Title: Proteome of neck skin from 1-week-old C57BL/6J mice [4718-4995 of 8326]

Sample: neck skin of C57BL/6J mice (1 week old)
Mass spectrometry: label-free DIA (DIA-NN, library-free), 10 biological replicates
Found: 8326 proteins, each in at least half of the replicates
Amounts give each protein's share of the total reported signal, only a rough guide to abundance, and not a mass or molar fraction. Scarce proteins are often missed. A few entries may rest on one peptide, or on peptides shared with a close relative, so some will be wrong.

gene_name,accession,amount (ppm)
Plekhh2,Q8C115,13
Gfm2,Q8R2Q4,13
Vamp2,P63044,13
Sfxn2,Q925N2,13
Epb41l5,Q8BGS1,13
Znf638,Q61464,13
Odr4,Q4PJX1,13
Qtrt2,B8ZXI1,13
Ehbp1l1,Q99MS7,13
Epha1,Q60750,13
Fuom,Q8R2K1,13
Ryr1,E9PZQ0,13
Parg,O88622,13
Mical3,Q8CJ19,13
Plekha7,Q3UIL6,13
Tcaf2,Q921K8,13
Hsd17b2,P51658,13
Mtfr1l,Q9CWE0,13
Slc37a4,A0A1L1SUI3,13
Parpbp,Q6IRT3,13
Hspa1l,P16627,13
Glis2,Q8VDL9,13
Plk1,Q07832,13
Katnal1,Q8K0T4,13
Grcc10,O35127,13
Fgfr2,P21803,13
Commd7,Q8BG94,13
Tap1,P21958,13
Usp16,Q99LG0,13
Bcl10,Q9Z0H7,13
Eif2d,Q61211,13
Asrgl1,Q8C0M9,13
Nedd4l,Q8CFI0,13
Rdh9,Q8K5C8,13
Trabd,Q99JY4,13
Tspan31,Q9CQ88,13
Mcfd2,Q8K5B2,13
Arhgap10,Q6Y5D8,13
Ephb2,P54763,13
Cep170b,Q80U49,13
Synpo,Q8CC35,13
Chchd6,Q91VN4,13
Klb,Q99N32,13
Mak16,Q8BGS0,13
Nrbp1,Q99J45,13
Nol3,Q9D1X0,13
Ncald,Q91X97,13
Hspa12a,Q8K0U4,13
Hdgfl3,Q9JMG7,13
Cyp2f2,P33267,13
Tp53bp1,P70399,13
Fam20b,Q8VCS3,13
Nvl,Q9DBY8,13
Glmn,Q8BZM1,13
Zswim8,Q3UHH1,13
Vps33b,P59016,13
Bms1,Q6PGF5,13
Kctd15,Q8K0E1,13
Pm20d1,Q8C165,13
Gtf2e1,Q9D0D5,13
Hic2,Q9JLZ6,13
Ptprd,Q64487,12
Timm21,Q8CCM6,12
Nkiras2,Q9CR56,12
Shroom3,Q9QXN0,12
Abhd6,Q8R2Y0,12
Jak3,Q62137,12
Dop1b,Q3UHQ6,12
Ocln,Q61146,12
Sil1,Q9EPK6,12
Gab1,Q9QYY0,12
Wdr45b,Q9CR39,12
Sox9,Q04887,12
Bloc1s2,Q9CWG9,12
Ankhd1,E9PUR0,12
Dhx36,Q8VHK9,12
Plekhf2,Q91WB4,12
Vcpip1,Q8CDG3,12
Tmlhe,Q91ZE0,12
Naglu,O88325,12
Rab3b,Q9CZT8,12
Sod3,O09164,12
Btd,Q8CIF4,12
Dvl2,Q60838,12
Nbr1,P97432,12
Wdfy1,E9Q4P1,12
Pdgfrb,P05622,12
Pld4,Q8BG07,12
Pop1,Q8K205,12
Scaf11,E9PZM7,12
Reck,Q9Z0J1,12
Tspan9,Q8BJU2,12
Med31,Q9CXU1,12
Pnisr,A2AJT4,12
Tbc1d9b,Q5SVR0,12
Vipas39,Q8BGQ1,12
Raf1,Q99N57,12
Ppp2r2d,Q925E7,12
Cdc42bpa,Q3UU96,12
Hmcn2,A2AJ76,12
Triap1,Q9D8Z2,12
Habp2,Q8K0D2,12
Tbl1xr1,Q8BHJ5,12
Trmt10c,Q3UFY8,12
Dcxr,Q91X52,12
Il1rap,Q61730,12
Ten1,Q9D7K2,12
Zc3h14,Q8BJ05,12
Trip10,Q8CJ53,12
Naprt,Q8CC86,12
Atpaf2,Q91YY4,12
Gstt1,Q64471,12
Sec11c,Q9D8V7,12
Brcc3,P46737,12
Tbp,P29037,12
Washc3,Q9CR27,12
Alkbh6,Q8K2U2,12
Maip1,Q8BHE8,12
Tec,P24604,12
Fbxo6,Q9QZN4,12
Smug1,Q6P5C5,12
Ankzf1,Q80UU1,12
Lrg1,Q91XL1,12
Map4k5,Q8BPM2,12
Nfkb2,Q9WTK5,12
Aifm2,Q8BUE4,12
Acad10,Q8K370,12
Papln,Q9EPX2,12
Uros,P51163,12
Hook2,Q7TMK6,12
Dnaaf10,Q8BGF3,12
Morf4l1,P60762,12
Scamp1,Q8K021,12
Ubac2,Q8R1K1,12
Tmbim1,Q8BJZ3,12
Actr1b,Q8R5C5,12
Mrpl34,Q99N91,12
Mrpl48,Q8JZS9,12
Ciao2a,Q9DCL2,12
Sbno1,Q689Z5,12
Gtf3c2,Q8BL74,12
Tia1,P52912,12
Scaf4,Q7TSH6,12
Selenof,Q9ERR7,12
Fnbp1l,Q8K012,12
Sgcb,P82349,12
Fam91a1,Q3UVG3,12
Tmem19,Q91W52,12
Tmem79,Q9D709,12
Atg4b,Q8BGE6,12
Bcl2,P10417,12
Tceal7,A3KGA4,12
Ankrd28,Q505D1,12
Ccz1,Q8C1Y8,12
Frmd8,Q3UFK8,12
Rbpms,Q9WVB0,12
Rbpj,P31266,12
Rasa3,Q60790,12
Zc3hc1,Q80YV2,12
Ints10,Q8K2A7,12
Cox20,Q9D7J4,12
Mau2,Q9D2X5,12
Wfs1,P56695,12
Icam2,P35330,12
Prpf39,Q8K2Z2,12
Aqp3,Q8R2N1,12
Tspan6,O70401,12
Krt40,Q6IFX3,12
Elof1,P60003,12
Cep170,Q6A065,12
Sash1,P59808,12
Ptdss2,Q9Z1X2,12
Thoc7,Q7TMY4,12
Cadm1,Q8R5M8,12
Timm29,Q8BGX2,12
Lims2,Q91XD2,12
Spryd7,Q3TFQ1,12
Pgm2l1,Q8CAA7,12
Tmem97,Q8VD00,12
Fxyd3,Q61835,12
Vezf1,Q5SXC4,12
Gdpd2,Q9ESM6,12
Cog8,Q9JJA2,12
Tigar,Q8BZA9,12
Tssc4,Q9JHE7,12
Nfatc1,O88942,12
Zmynd8,A2A484,12
Galnt1,O08912,12
Psmb8,P28063,12
Wdr37,Q8CBE3,12
Ttc4,Q8R3H9,12
Wipi2,Q80W47,12
Slc9a6,A1L3P4,12
Pex3,Q9QXY9,12
Cdh5,P55284,12
Heph,Q9Z0Z4,12
Tars3,Q8BLY2,12
Sorcs2,Q9EPR5,12
Igfbp5,Q07079,12
Mrpl20,Q9CQL4,12
Pls1,Q3V0K9,12
Jak1,P52332,12
Plxna2,P70207,12
Trim2,Q9ESN6,12
Dach1,Q9QYB2,12
Tp53bp2,Q8CG79,12
Elmod2,Q8BGF6,12
Lamc2,Q61092,12
Tut7,Q5BLK4,12
Sco1,Q5SUC9,12
Thap11,Q9JJD0,12
Gabarapl1,Q8R3R8,12
Hpf1,Q8CFE2,12
Cdc34,Q8CFI2,12
Tubgcp2,Q921G8,12
Plpp1,Q61469,12
Afg3l1,Q920A7,12
Ppp1r21,Q3TDD9,12
Acsf3,Q3URE1,12
Rab33b,O35963,12
Tmc4,Q7TQ65,12
Cdc42ep1,Q91W92,12
Zfand2b,Q91X58,12
Spon1,Q8VCC9,12
Dnaja4,Q9JMC3,12
Grm1,P97772,12
Antxr2,Q6DFX2,12
Chm,Q9QXG2,12
Slc4a1ap,E9PX68,12
Vangl2,Q91ZD4,12
Bnc1,O35914,12
Wdr13,Q91V09,12
Psmd10,Q9Z2X2,12
Capn7,Q9R1S8,12
Ate1,Q9Z2A5,12
Asf1a,Q9CQE6,12
Tars2,Q3UQ84,12
Ppp6r2,Q8R3Q2,12
Ifi35,Q9D8C4,12
Isca2,Q9DCB8,12
Dtx3l,Q3UIR3,12
Zc3h7b,F8VPP8,12
Obsl1,D3YYU8,12
Trim33,Q99PP7,12
Fbxo30,Q8BJL1,12
Tfcp2,Q9ERA0,12
Flad1,Q8R123,12
Arhgap29,Q8CGF1,12
Glmp,Q9JHJ3,12
Pdpk1,Q9Z2A0,12
Ccdc134,Q8C7V8,12
Syne3,Q4FZC9,12
Mrpl2,Q9D773,12
Fhip2a,Q8CDM8,12
Msto1,Q2YDW2,12
Slc31a1,Q8K211,12
Wnt5a,P22725,12
Hint3,Q9CPS6,12
Slc25a16,Q8C0K5,12
GOLGA7B,Q9D428,11
Zwint,Q9CQU5,11
Ash2l,Q91X20,11
Atp11a,P98197,11
Gpam,Q61586,11
Ltv1,Q6NSQ7,11
Ubl7,Q91W67,11
Ushbp1,Q8R370,11
Aldh1b1,Q9CZS1,11
Tktl1,Q99MX0,11
Pank1,Q8K4K6,11
Alkbh3,Q8K1E6,11
Arvcf,P98203,11
Cnrip1,Q5M8N0,11
Srp19,Q9D7A6,11
Med12,A2AGH6,11
Rap2a,Q80ZJ1,11
Etv6,P97360,11
Fosl2,P47930,11